## Proteins released by human head and neck squamous cell carcinoma cell lines into serum-free medium [1-374 of 2993]

Nine HPV-negative human head and neck squamous cell carcinoma cell lines, including FaDu and several UM-SCC and VU-SCC lines, were grown in serum-containing medium. They were then washed and kept for 24 hours in serum-free medium. The conditioned medium was cleared of cells and debris, concentrated and analysed to catalogue the proteins the cells release. Such secretomes are used to find tumour proteins that might be detectable in saliva or blood.

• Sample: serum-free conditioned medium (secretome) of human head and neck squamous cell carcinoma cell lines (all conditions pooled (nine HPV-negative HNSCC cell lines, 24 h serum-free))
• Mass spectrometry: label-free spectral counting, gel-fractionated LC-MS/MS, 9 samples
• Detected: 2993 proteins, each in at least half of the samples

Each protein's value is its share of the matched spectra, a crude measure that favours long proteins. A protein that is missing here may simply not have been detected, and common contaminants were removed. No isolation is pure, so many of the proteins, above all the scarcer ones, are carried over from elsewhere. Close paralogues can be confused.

Gene,Protein,Amount (%),Known location
HSP90AA1/HSP90AA2P/HSP90AA4P,Heat shock protein HSP 90-alpha,1.4,nucleus and cytoplasm
PLEC,Plectin,1.3,cytoplasm and cytoskeleton
FLNA,Filamin-A,1.3,cytoplasm and cell cortex
FLNB,Filamin-B,0.98,cytoplasm and cell cortex
ACTN4,Alpha-actinin-4,0.95,nucleus and cytoplasm
HSPA8,Heat shock cognate 71 kDa protein,0.82,cytoplasm and melanosome
LAMC2,Laminin subunit gamma-2,0.8,secreted and extracellular space
AGRN,Agrin,0.79,secreted and extracellular space
PKM/PKLR,Pyruvate kinase PKM,0.79,cytoplasm and nucleus
GAPDH/GAPDHS,Glyceraldehyde-3-phosphate dehydrogenase,0.76,cytoplasm and cytosol
ENO1,Alpha-enolase,0.75,cytoplasm and cell membrane
HSP90AB1,Heat shock protein HSP 90-beta,0.73,cytoplasm and melanosome
FAT2,Protocadherin Fat 2,0.7,cell membrane and cell junction
LAMA5,Laminin subunit alpha-5,0.68,secreted and extracellular space
ACTB/ACTG1/ACTG2,"Actin, cytoplasmic 1",0.6,cytoplasm and cytoskeleton
EEF2,Elongation factor 2,0.59,cytoplasm and nucleus
HSPG2,Basement membrane-specific heparan sulfate proteoglycan core protein,0.57,secreted and extracellular space
FASN,Fatty acid synthase,0.55,cytoplasm and melanosome
LAMB3,Laminin subunit beta-3,0.54,secreted and extracellular space
MYH9/ACIN1/MYH7/…,Myosin-9,0.54,cytoplasm and cytoskeleton
AHNAK/NRIP1,Neuroblast differentiation-associated protein AHNAK,0.53,nucleus
LAMC1/INCENP,Laminin subunit gamma-1,0.53,secreted and extracellular space
ALDOA/ALDOB,Fructose-bisphosphate aldolase A,0.52,cytoplasm and myofibril
LAMA3,Laminin subunit alpha-3,0.51,secreted and extracellular space
SPTAN1,"Spectrin alpha chain, non-erythrocytic 1",0.48,cytoplasm and cytoskeleton
CLTC,Clathrin heavy chain 1,0.47,cytoplasmic vesicle membrane and membrane
ACTN1,Alpha-actinin-1,0.47,cytoplasm and cytoskeleton
CLSTN1,Calsyntenin-1,0.47,postsynaptic cell membrane and endoplasmic reticulum
LGALS3BP,Galectin-3-binding protein,0.46,secreted and extracellular space
THBS1,Thrombospondin-1,0.46,secreted and cell surface
C3/METTL18,Complement C3,0.46,secreted and cell surface
HSPA1B/HSPA1A,Heat shock 70 kDa protein 1B,0.45,cytoplasm and cytoskeleton
HSPA5,Endoplasmic reticulum chaperone BiP,0.45,endoplasmic reticulum and melanosome
TGFBI,Transforming growth factor-beta-induced protein ig-h3,0.43,secreted and extracellular space
HNRNPA2B1,Heterogeneous nuclear ribonucleoproteins A2/B1,0.42,nucleus and nucleoplasm
CFH/CFHR1/CFHR3/…,Complement factor H,0.41,secreted
SPTBN1,"Spectrin beta chain, non-erythrocytic 1",0.4,cytoplasm and cytoskeleton
HSPA4,Heat shock 70 kDa protein 4,0.4,cytoplasm
MSN,Moesin,0.4,cell membrane and cytoplasm
EEF1A1/EEF1A1P5,Elongation factor 1-alpha 1,0.39,cytoplasm and nucleus
TKT,Transketolase,0.39,
PPIA,Peptidyl-prolyl cis-trans isomerase A,0.39,cytoplasm and secreted
NCL,Nucleolin,0.39,nucleus and nucleolus
YWHAZ,14-3-3 protein zeta/delta,0.38,cytoplasm and melanosome
LAMB1,Laminin subunit beta-1,0.37,secreted and extracellular space
VCL,Vinculin,0.37,cell membrane and cell junction
LMNA/SPATA1,Prelamin-A/C,0.36,nucleus and nucleoplasm
COL12A1,Collagen alpha-1(XII) chain,0.35,secreted and extracellular space
CFL1,Cofilin-1,0.35,nucleus and cytoplasm
LDHA/LDHAL6A/LDHC,L-lactate dehydrogenase A chain,0.34,cytoplasm
FN1,Fibronectin,0.33,secreted and extracellular space
PGK1,Phosphoglycerate kinase 1,0.33,cytoplasm and cytosol
HSP90B1/HSP90B2P,Endoplasmin,0.33,endoplasmic reticulum and sarcoplasmic reticulum lumen
TPI1,Triosephosphate isomerase,0.33,cytoplasm
APP,Amyloid-beta precursor protein,0.33,cell membrane and membrane
IQGAP1/IQGAP3,Ras GTPase-activating-like protein IQGAP1,0.32,cell membrane and nucleus
PDIA3,Protein disulfide-isomerase A3,0.32,endoplasmic reticulum and melanosome
VCP,Transitional endoplasmic reticulum ATPase,0.32,cytoplasm and cytosol
TLN1,Talin-1,0.31,cell projection and ruffle membrane
YWHAE,14-3-3 protein epsilon,0.3,nucleus and cytoplasm
FSCN1,Fascin,0.3,cytoplasm and cytosol
GSTP1,Glutathione S-transferase P,0.29,cytoplasm and mitochondrion
HNRNPA1,Heterogeneous nuclear ribonucleoprotein A1,0.29,nucleus and cytoplasm
GPC1,Glypican-1,0.28,cell membrane and endosome
HSPH1,Heat shock protein 105 kDa,0.28,cytoplasm
PRDX1,Peroxiredoxin-1,0.27,cytoplasm and melanosome
EZR,Ezrin,0.26,apical cell membrane and cell projection
GANAB,Neutral alpha-glucosidase AB,0.25,endoplasmic reticulum and Golgi
TUBB4B,Tubulin beta-4B chain,0.25,cytoplasm and cytoskeleton
KRT8/KRT84,"Keratin, type II cytoskeletal 8",0.25,cytoplasm and nucleus
PLAU,Urokinase-type plasminogen activator,0.25,secreted
P4HB,Protein disulfide-isomerase,0.25,endoplasmic reticulum and melanosome
PYGB,"Glycogen phosphorylase, brain form",0.25,
DDB1,DNA damage-binding protein 1,0.24,cytoplasm and nucleus
CALR,Calreticulin,0.24,endoplasmic reticulum and cytoplasm
PFN1,Profilin-1,0.23,cytoplasm and cytoskeleton
TARS1/TARS2,"Threonine--tRNA ligase 1, cytoplasmic",0.23,cytoplasm
EFEMP1,EGF-containing fibulin-like extracellular matrix protein 1,0.23,secreted and extracellular space
C1R,Complement C1r subcomponent,0.22,secreted and cell surface
GPI/SIX5,Glucose-6-phosphate isomerase,0.22,cytoplasm and secreted
APLP2,Amyloid beta precursor like protein 2,0.22,cell membrane and nucleus
KTN1,Kinectin,0.22,endoplasmic reticulum
FKBP4,Peptidyl-prolyl cis-trans isomerase FKBP4,0.22,cytoplasm and cytosol
RPS27A,Ubiquitin-ribosomal protein eS31 fusion protein,0.22,cytoplasm and nucleus
HMGB1/HMGB1P1,High mobility group protein B1,0.21,nucleus and chromosome
SFN,14-3-3 protein sigma,0.21,cytoplasm and nucleus
DYNC1H1,Cytoplasmic dynein 1 heavy chain 1,0.21,cytoplasm and cytoskeleton
PYGL,"Glycogen phosphorylase, liver form",0.21,cytoplasm and cytosol
STIP1,Stress-induced-phosphoprotein 1,0.2,cytoplasm and nucleus
CTSD,Cathepsin D,0.2,lysosome and melanosome
LDHB,L-lactate dehydrogenase B chain,0.2,cytoplasm and mitochondrion
PSAP,Prosaposin,0.19,lysosome and secreted
EEA1,Early endosome antigen 1,0.19,cytoplasm and early endosome membrane
TPM3,Tropomyosin alpha-3 chain,0.19,cytoplasm and cytoskeleton
NPEPPS/NPEPPSL1,Puromycin-sensitive aminopeptidase,0.19,cytoplasm and cytosol
PGAM1/PGAM4,Phosphoglycerate mutase 1,0.19,
PTPRF,Receptor-type tyrosine-protein phosphatase F,0.18,membrane
TUBA1C,Tubulin alpha-1C chain,0.18,cytoplasm and cytoskeleton
QSOX1,Sulfhydryl oxidase 1,0.18,Golgi and secreted
IGFBP7,Insulin-like growth factor-binding protein 7,0.18,secreted
TPP2,Tripeptidyl-peptidase 2,0.18,cytoplasm and nucleus
EIF5A/EIF5AL1,Eukaryotic translation initiation factor 5A-1,0.18,cytoplasm and nucleus
UBA1,Ubiquitin-like modifier-activating enzyme 1,0.18,cytoplasm and mitochondrion
WDR1,WD repeat-containing protein 1,0.18,cytoplasm and cytoskeleton
EPRS1,Bifunctional glutamate/proline--tRNA ligase,0.17,cytoplasm and cytosol
FAT1/FAT3,Protocadherin Fat 1,0.17,cell membrane and nucleus
PLS3,Plastin-3,0.17,cytoplasm
CAP1/CAP2,Adenylyl cyclase-associated protein 1,0.17,cell membrane
TINAGL1,Tubulointerstitial nephritis antigen-like,0.17,secreted
CD44,CD44 antigen,0.17,cell membrane and cell projection
PDIA4,Protein disulfide-isomerase A4,0.17,endoplasmic reticulum and melanosome
NME2,Nucleoside diphosphate kinase B,0.17,cytoplasm and cell projection
PA2G4,Proliferation-associated protein 2G4,0.17,cytoplasm and nucleus
SFPQ,"Splicing factor, proline- and glutamine-rich",0.16,nucleus and cytoplasm
ALCAM,CD166 antigen,0.16,cell membrane and cell projection
PABPC1/PABPC3/PABPC1L/…,Polyadenylate-binding protein 1,0.16,cytoplasm and stress granule
EIF3B,Eukaryotic translation initiation factor 3 subunit B,0.16,cytoplasm and stress granule
PXDN,Peroxidasin homolog,0.16,secreted and extracellular space
HNRNPK,Heterogeneous nuclear ribonucleoprotein K,0.16,cytoplasm and nucleus
EIF3A,Eukaryotic translation initiation factor 3 subunit A,0.15,cytoplasm
TFRC,Transferrin receptor protein 1,0.15,cell membrane and melanosome
FABP5/FABP5P3,Fatty acid-binding protein 5,0.15,cytoplasm and nucleus
GRN,Progranulin,0.15,secreted and lysosome
NUMA1,Nuclear mitotic apparatus protein 1,0.15,nucleus and nucleoplasm
MAN2A1/MAN2A2,Alpha-mannosidase 2,0.14,Golgi
TPR,Nucleoprotein TPR,0.14,nucleus and nuclear pore complex
CD109,CD109 antigen,0.14,cell membrane
IPO5,Importin-5,0.14,cytoplasm and nucleus
PPIB,Peptidyl-prolyl cis-trans isomerase B,0.14,virion and endoplasmic reticulum
SERPINE1,Plasminogen activator inhibitor 1,0.14,secreted
HNRNPD,Heterogeneous nuclear ribonucleoprotein D0,0.14,nucleus and cytoplasm
G6PD,Glucose-6-phosphate 1-dehydrogenase,0.13,cytoplasm and cytosol
SYNCRIP,Heterogeneous nuclear ribonucleoprotein Q,0.13,cytoplasm and microsome
PFAS,Phosphoribosylformylglycinamidine synthase,0.13,cytoplasm
GDI2,Rab GDP dissociation inhibitor beta,0.13,cytoplasm and membrane
EEF1G,Elongation factor 1-gamma,0.13,
ILF3,Interleukin enhancer-binding factor 3,0.13,nucleus and nucleolus
GSN/DNAI7,Gelsolin,0.13,cytoplasm and cytoskeleton
CTNNA1/CTNNA2/CTNNA3,Catenin alpha-1,0.13,cytoplasm and cytoskeleton
ACLY,ATP-citrate synthase,0.13,cytoplasm and cytosol
IGFBP3,Insulin-like growth factor-binding protein 3,0.13,secreted and nucleus
IGF2R,Cation-independent mannose-6-phosphate receptor,0.13,Golgi and endosome membrane
NRDC,Nardilysin,0.13,mitochondrion and cell projection
AARS1,"Alanine--tRNA ligase, cytoplasmic",0.13,cytoplasm and nucleus
DPP3,Dipeptidyl peptidase 3,0.13,cytoplasm and cytosol
MMP13,Collagenase 3,0.13,secreted and extracellular space
TAGLN2,Transgelin-2,0.12,
PPL,Periplakin,0.12,cell junction and desmosome
PEBP1,Phosphatidylethanolamine-binding protein 1,0.12,cytoplasm
AHCY,Adenosylhomocysteinase,0.12,cytoplasm and melanosome
PSMA7/PSMA8,Proteasome subunit alpha type-7,0.12,cytoplasm and nucleus
PDLIM1,PDZ and LIM domain protein 1,0.12,cytoplasm and cytoskeleton
KRT18,"Keratin, type I cytoskeletal 18",0.12,nucleus and cytoplasm
CCT3,T-complex protein 1 subunit gamma,0.12,cytoplasm
LTA4H,Leukotriene A-4 hydrolase,0.12,cytoplasm
C1S/MASP1,Complement C1s subcomponent,0.12,secreted and cell surface
KHSRP,Far upstream element-binding protein 2,0.12,nucleus and cytoplasm
MACF1,"Microtubule-actin cross-linking factor 1, isoforms 1/2/3/4/5",0.12,cytoplasm and cytoskeleton
PCSK9,Proprotein convertase subtilisin/kexin type 9,0.12,cytoplasm and secreted
EGFR/ERBB2/ERBB4,Epidermal growth factor receptor,0.12,cell membrane and endoplasmic reticulum
YWHAB,14-3-3 protein beta/alpha,0.12,cytoplasm and melanosome
PGD,"6-phosphogluconate dehydrogenase, decarboxylating",0.12,cytoplasm
GARS1,Glycine--tRNA ligase,0.12,cytoplasm and cell projection
CLIC1,Chloride intracellular channel protein 1,0.11,nucleus and cytoplasm
SF3B3,Splicing factor 3B subunit 3,0.11,nucleus
CCT8,T-complex protein 1 subunit theta,0.11,cytoplasm and cytoskeleton
PSMA6,Proteasome subunit alpha type-6,0.11,cytoplasm and nucleus
HSPD1,"60 kDa heat shock protein, mitochondrial",0.11,mitochondrion
CTTN,Src substrate cortactin,0.11,cytoplasm and cytoskeleton
MAP4,Microtubule-associated protein 4,0.11,cytoplasm and cytoskeleton
PLOD1,"Procollagen-lysine,2-oxoglutarate 5-dioxygenase 1",0.11,rough endoplasmic reticulum membrane
CST3,Cystatin-C,0.11,secreted
KPNB1,Importin subunit beta-1,0.11,cytoplasm and nucleus
COL4A2,Collagen alpha-2(IV) chain,0.11,secreted and extracellular space
DSG2,Desmoglein-2,0.11,cell membrane and cell junction
DHX9,ATP-dependent RNA helicase A,0.11,nucleus and nucleoplasm
PRKDC,DNA-dependent protein kinase catalytic subunit,0.11,nucleus and nucleolus
CAND1/CAND2,Cullin-associated NEDD8-dissociated protein 1,0.11,cytoplasm and nucleus
LAMB2/LAMB4,Laminin subunit beta-2,0.11,secreted and extracellular space
NPM1,Nucleophosmin,0.11,nucleus and nucleolus
IDH1,Isocitrate dehydrogenase [NADP] cytoplasmic,0.11,cytoplasm and cytosol
TXNRD1,"Thioredoxin reductase 1, cytoplasmic",0.11,cytoplasm and nucleus
FBLN1,Fibulin-1,0.11,secreted and extracellular space
CLU,Clusterin,0.11,secreted and cytoplasm
EIF4G1/C7orf57,Eukaryotic translation initiation factor 4 gamma 1,0.11,cytoplasm and nucleus
YWHAQ,14-3-3 protein theta,0.11,cytoplasm
PARK7,Parkinson disease protein 7,0.1,cell membrane and cytoplasm
G3BP1,Ras GTPase-activating protein-binding protein 1,0.1,cytoplasm and cytosol
LCN2,Neutrophil gelatinase-associated lipocalin,0.1,secreted and cytoplasmic granule lumen
DSP,Desmoplakin,0.1,cell junction and desmosome
PSMD2,26S proteasome non-ATPase regulatory subunit 2,0.1,
PDCD6IP,Programmed cell death 6-interacting protein,0.1,cytoplasm and cytosol
NUCB1,Nucleobindin-1,0.1,Golgi and cytoplasm
COL7A1,Collagen alpha-1(VII) chain,0.1,secreted and extracellular space
PSMA1,Proteasome subunit alpha type-1,0.1,cytoplasm and nucleus
PPA1,Inorganic pyrophosphatase,0.1,cytoplasm
RCC2,Protein RCC2,0.1,nucleus and nucleolus
PLOD3,Multifunctional procollagen lysine hydroxylase and glycosyltransferase LH3,0.1,rough endoplasmic reticulum and endoplasmic reticulum
PRDX6,Peroxiredoxin-6,0.1,cytoplasm and lysosome
TRIM28,Transcription intermediary factor 1-beta,0.1,nucleus
LOXL2,Lysyl oxidase homolog 2,0.099,secreted and extracellular space
SND1,Staphylococcal nuclease domain-containing protein 1,0.099,cytoplasm and nucleus
ATRN/ATRNL1,Attractin,0.099,cell membrane and secreted
GSTO1,Glutathione S-transferase omega-1,0.099,cytoplasm and cytosol
CCT2,T-complex protein 1 subunit beta,0.098,cytoplasm
LTBP3,Latent-transforming growth factor beta-binding protein 3,0.098,secreted and extracellular space
XRCC5,X-ray repair cross-complementing protein 5,0.097,nucleus and nucleolus
TALDO1,Transaldolase,0.097,nucleus and cytoplasm
IARS1,"Isoleucine--tRNA ligase, cytoplasmic",0.097,cytoplasm and cytosol
DAG1,Dystroglycan 1,0.097,secreted and extracellular space
NASP,Nuclear autoantigenic sperm protein,0.096,cytoplasm and nucleus
HNRNPA3,Heterogeneous nuclear ribonucleoprotein A3,0.096,nucleus
SPOCK1,Testican-1,0.095,secreted and extracellular space
CAPN1,Calpain-1 catalytic subunit,0.095,cytoplasm and cell membrane
MDH2,"Malate dehydrogenase, mitochondrial",0.095,mitochondrion
DIAPH1,Protein diaphanous homolog 1,0.095,cell membrane and cell projection
ATIC,Bifunctional purine biosynthesis protein ATIC,0.094,cytoplasm and cytosol
PSMA3,Proteasome subunit alpha type-3,0.094,cytoplasm and nucleus
HNRNPL,Heterogeneous nuclear ribonucleoprotein L,0.093,nucleus and nucleoplasm
VPS35,Vacuolar protein sorting-associated protein 35,0.093,cytoplasm and membrane
CSE1L,Exportin-2,0.092,cytoplasm and nucleus
CARS1,"Cysteine--tRNA ligase, cytoplasmic",0.092,cytoplasm
LSR,Lipolysis-stimulated lipoprotein receptor,0.091,cell membrane and cell junction
SERPINB5,Serpin B5,0.091,secreted and extracellular space
SERPINH1,Serpin H1,0.091,endoplasmic reticulum
WARS1,"Tryptophan--tRNA ligase, cytoplasmic",0.091,cytoplasm
SF3A1,Splicing factor 3A subunit 1,0.09,nucleus
SPINT1,Kunitz-type protease inhibitor 1,0.09,secreted and cytoplasm
YBX1,Y-box-binding protein 1,0.09,cytoplasm and nucleus
GOT2,"Aspartate aminotransferase, mitochondrial",0.089,mitochondrion and cell membrane
RPSA,Small ribosomal subunit protein uS2,0.089,cell membrane and cytoplasm
LMNB1,Lamin-B1,0.089,nucleus
HNRNPC/HNRNPCL1/HNRNPCL2/…,Heterogeneous nuclear ribonucleoproteins C1/C2,0.088,nucleus
LGALS1,Galectin-1,0.087,secreted and extracellular space
PARP1,Poly [ADP-ribose] polymerase 1,0.087,chromosome and nucleus
RACK1,Small ribosomal subunit protein RACK1,0.087,cell membrane and cytoplasm
RPL10A,Large ribosomal subunit protein uL1,0.086,cytoplasm
RAN,GTP-binding nuclear protein Ran,0.086,nucleus and cytoplasm
FST,Follistatin,0.086,secreted and nucleus
LASP1,LIM and SH3 domain protein 1,0.086,cytoplasm and cell cortex
MCM6,DNA replication licensing factor MCM6,0.086,nucleus and chromosome
EIF3C/EIF3CL,Eukaryotic translation initiation factor 3 subunit C,0.085,cytoplasm
SSB,Lupus La protein,0.085,nucleus
EIF4A1,Eukaryotic initiation factor 4A-I,0.085,cytoplasm and perinuclear region
PSMB1,Proteasome subunit beta type-1,0.084,cytoplasm and nucleus
IGFBP6,Insulin-like growth factor-binding protein 6,0.084,secreted
PSMA5,Proteasome subunit alpha type-5,0.084,cytoplasm and nucleus
FUBP1,Far upstream element-binding protein 1,0.084,nucleus
PTK7,Inactive tyrosine-protein kinase 7,0.083,membrane and cell junction
HSPB1,Heat shock protein beta-1,0.083,cytoplasm and nucleus
SUPT16H,FACT complex subunit SPT16,0.083,nucleus and chromosome
HMGB2,High mobility group protein B2,0.082,nucleus and chromosome
VARS1,Valine--tRNA ligase,0.082,
PSAT1,Phosphoserine aminotransferase,0.082,
HSPA9,"Stress-70 protein, mitochondrial",0.081,mitochondrion and nucleus
BCAM,Basal cell adhesion molecule,0.081,cell membrane
HEXB,Beta-hexosaminidase subunit beta,0.081,lysosome and cytoplasmic vesicle
HDLBP,Vigilin,0.081,cytoplasm and nucleus
RRBP1,Ribosome-binding protein 1,0.081,endoplasmic reticulum
EEF1D,Elongation factor 1-delta,0.08,nucleus
MMP1,Interstitial collagenase,0.08,secreted and extracellular space
MMP2,72 kDa type IV collagenase,0.08,secreted and extracellular space
ALDOC,Fructose-bisphosphate aldolase C,0.08,
SET/SETSIP,Protein SET,0.08,cytoplasm and cytosol
HDGF,Hepatoma-derived growth factor,0.08,nucleus and cytoplasm
GALNT2,Polypeptide N-acetylgalactosaminyltransferase 2,0.079,Golgi and secreted
CTSH,Pro-cathepsin H,0.079,lysosome
CTSB,Cathepsin B,0.079,lysosome and melanosome
FSTL1,Follistatin-related protein 1,0.079,secreted
UGGT1/UGGT2,UDP-glucose:glycoprotein glucosyltransferase 1,0.079,endoplasmic reticulum
ANXA2,Annexin A2,0.079,secreted and extracellular space
SLC3A2,Amino acid transporter heavy chain SLC3A2,0.079,apical cell membrane and cell membrane
NAMPT,Nicotinamide phosphoribosyltransferase,0.078,nucleus and cytoplasm
YWHAG,14-3-3 protein gamma,0.078,cytoplasm and cytosol
CRIM1,Cysteine-rich motor neuron 1 protein,0.078,secreted and cell membrane
LTBP2,Latent-transforming growth factor beta-binding protein 2,0.078,secreted and extracellular space
CAST,Calpastatin,0.077,
JUP,Junction plakoglobin,0.076,cell junction and adherens junction
MET/FRK/SRMS,Hepatocyte growth factor receptor,0.076,membrane and secreted
CCT7,T-complex protein 1 subunit eta,0.076,cytoplasm
PCBP1/PCBP4,Poly(rC)-binding protein 1,0.076,nucleus and cytoplasm
LCP1,Plastin-2,0.075,cytoplasm and cytoskeleton
CCT5,T-complex protein 1 subunit epsilon,0.075,cytoplasm and cytoskeleton
CTSV/CTSK,Cathepsin L2,0.075,lysosome
PTBP1,Polypyrimidine tract-binding protein 1,0.074,nucleus
PRKCSH,Glucosidase 2 subunit beta,0.074,endoplasmic reticulum
ARHGDIA,Rho GDP-dissociation inhibitor 1,0.073,cytoplasm
PPP2R1A,Serine/threonine-protein phosphatase 2A 65 kDa regulatory subunit A alpha isoform,0.073,cytoplasm and nucleus
PSMA2,Proteasome subunit alpha type-2,0.073,cytoplasm and nucleus
RANBP1/PKIB,Ran-specific GTPase-activating protein,0.073,
CAD/CPS1,Multifunctional protein CAD,0.072,cytoplasm and nucleus
ERAP1,Endoplasmic reticulum aminopeptidase 1,0.072,endoplasmic reticulum
KLK5,Kallikrein-5,0.072,secreted
PTPRK,Receptor-type tyrosine-protein phosphatase kappa,0.072,cell junction and adherens junction
RNPEP,Aminopeptidase B,0.071,secreted
GART,Trifunctional purine biosynthetic protein adenosine-3,0.071,
CCT4,T-complex protein 1 subunit delta,0.071,cytoplasm and melanosome
TIMP1,Metalloproteinase inhibitor 1,0.071,secreted
CLIP1,CAP-Gly domain-containing linker protein 1,0.071,cytoplasm and cytoskeleton
TCP1,T-complex protein 1 subunit alpha,0.07,cytoplasm and cytosol
COPB2,Coatomer subunit beta',0.07,cytoplasm and cytosol
IPO7,Importin-7,0.07,cytoplasm and nucleus
B2M,Beta-2-microglobulin,0.069,secreted and cell surface
SOD1,Superoxide dismutase [Cu-Zn],0.069,cytoplasm and nucleus
AGL,Glycogen debranching enzyme,0.069,cytoplasm
LDLR,Low-density lipoprotein receptor,0.069,cell membrane and membrane
NPC2,NPC intracellular cholesterol transporter 2,0.069,secreted and endoplasmic reticulum
SERBP1,SERPINE1 mRNA-binding protein 1,0.069,cytoplasm and nucleus
FBN2,Fibrillin-2,0.069,secreted and extracellular space
YWHAH,14-3-3 protein eta,0.068,
MTHFD1/MTHFD1L,"C-1-tetrahydrofolate synthase, cytoplasmic",0.068,cytoplasm
HNRNPH1,Heterogeneous nuclear ribonucleoprotein H,0.067,nucleus and nucleoplasm
PLCB3,"1-phosphatidylinositol 4,5-bisphosphate phosphodiesterase beta-3",0.067,cytoplasm and membrane
CTSC,Dipeptidyl peptidase 1,0.067,lysosome
KLK10,Kallikrein-10,0.067,secreted
RPL12,Large ribosomal subunit protein uL11,0.067,cytoplasm
TPT1/TPT1P8,Translationally-controlled tumor protein,0.067,cytoplasm
BASP1,Brain acid soluble protein 1,0.067,cell membrane and cell projection
LMNB2,Lamin-B2,0.067,nucleus
GGH,Gamma-glutamyl hydrolase,0.066,secreted and extracellular space
TPM4/CCDC57,Tropomyosin alpha-4 chain,0.066,cytoplasm and cytoskeleton
SNRNP200,U5 small nuclear ribonucleoprotein 200 kDa helicase,0.066,nucleus
CAPZB,F-actin-capping protein subunit beta,0.066,cytoplasm and cytoskeleton
HSPE1,"10 kDa heat shock protein, mitochondrial",0.066,mitochondrion
MATN2,Matrilin-2,0.065,secreted
CBR1,Carbonyl reductase [NADPH] 1,0.065,cytoplasm
CACYBP,Calcyclin-binding protein,0.065,nucleus and cytoplasm
KARS1,Lysine--tRNA ligase,0.065,cytoplasm and cytosol
HNRNPU,Heterogeneous nuclear ribonucleoprotein U,0.064,nucleus and chromosome
XRCC6,X-ray repair cross-complementing protein 6,0.064,nucleus and chromosome
UBR4,E3 ubiquitin-protein ligase UBR4,0.064,cytoplasm and cytoskeleton
TUBA1B/TUBAL3/TUBA4B,Tubulin alpha-1B chain,0.063,cytoplasm and cytoskeleton
MCM2,DNA replication licensing factor MCM2,0.063,nucleus and chromosome
MDH1,"Malate dehydrogenase, cytoplasmic",0.063,cytoplasm and cytosol
COTL1,Coactosin-like protein,0.062,cytoplasm and cytoskeleton
ALDH1A3,Retinaldehyde dehydrogenase 3,0.062,cytoplasm
ST13/ST13P4,Hsc70-interacting protein,0.062,cytoplasm
COPA,Coatomer subunit alpha,0.062,cytoplasm and Golgi
CAPZA1,F-actin-capping protein subunit alpha-1,0.062,cytoplasm and cytoskeleton
PLXNB2,Plexin-B2,0.062,cell membrane
IDE,Insulin-degrading enzyme,0.061,cytoplasm and cytosol
APEX1,DNA repair nuclease/redox regulator APEX1,0.061,nucleus and nucleolus
TUBB/TUBB8B,Tubulin beta chain,0.061,cytoplasm and cytoskeleton
ERP29,Endoplasmic reticulum resident protein 29,0.061,endoplasmic reticulum and melanosome
SF3B2,Splicing factor 3B subunit 2,0.061,nucleus
FAM3C,Protein FAM3C,0.061,secreted and cytoplasmic vesicle
DDX39B,Spliceosome RNA helicase DDX39B,0.061,nucleus and cytoplasm
EFHD2/EFHD1,EF-hand domain-containing protein D2,0.061,membrane raft
KIF5B,Kinesin-1 heavy chain,0.061,cytoplasm and cytoskeleton
RAD23B,UV excision repair protein RAD23 homolog B,0.061,nucleus and cytoplasm
SDF4,45 kDa calcium-binding protein,0.06,Golgi and cytoplasm
TXN,Thioredoxin,0.06,nucleus and cytoplasm
HNRNPF,Heterogeneous nuclear ribonucleoprotein F,0.06,nucleus and nucleoplasm
RPL5,Large ribosomal subunit protein uL18,0.06,cytoplasm and nucleus
FKBP3,Peptidyl-prolyl cis-trans isomerase FKBP3,0.06,nucleus
AKR1B1,Aldo-keto reductase family 1 member B1,0.059,cytoplasm
GOT1,"Aspartate aminotransferase, cytoplasmic",0.059,cytoplasm
HARS1,"Histidine--tRNA ligase, cytoplasmic",0.059,cytoplasm
CDH3,Cadherin-3,0.059,cell membrane
PREP,Prolyl endopeptidase,0.059,cytoplasm
CALD1/PPFIA2/PPFIA1,Caldesmon,0.058,cytoplasm and cytoskeleton
PTPRS,Receptor-type tyrosine-protein phosphatase S,0.058,cell membrane and cell projection
HEXA,Beta-hexosaminidase subunit alpha,0.057,lysosome
DDX17,Probable ATP-dependent RNA helicase DDX17,0.057,nucleus and nucleolus
CTSZ,Cathepsin Z,0.057,lysosome
CCT6A,T-complex protein 1 subunit zeta,0.057,cytoplasm
DUT,"Deoxyuridine 5'-triphosphate nucleotidohydrolase, mitochondrial",0.057,nucleus and mitochondrion
XPO1,Exportin-1,0.057,cytoplasm and nucleus
RDX,Radixin,0.057,cell membrane and cytoplasm
RBMX/RBMXL2/RBMXL3,"RNA-binding motif protein, X chromosome",0.056,nucleus
DKK1/DKK2,Dickkopf-related protein 1,0.056,secreted
PSMD1,26S proteasome non-ATPase regulatory subunit 1,0.056,
HUWE1,E3 ubiquitin-protein ligase HUWE1,0.056,cytoplasm and nucleus
PCNA,Proliferating cell nuclear antigen,0.056,nucleus

Basement-membrane components stand out, especially the three chains of laminin-332 (LAMA3, LAMB3, LAMC2), which squamous epithelial cells typically deposit, along with agrin, perlecan (HSPG2), TGFBI and thrombospondin-1. Abundant cytoplasmic proteins such as HSP90, filamins, plectin and glycolytic enzymes also rank highly; conditioned media commonly contain them through extracellular vesicles or some cell death, so not every protein here is classically secreted. Complement C3 and factor H, which carcinoma cells can produce themselves, are also prominent.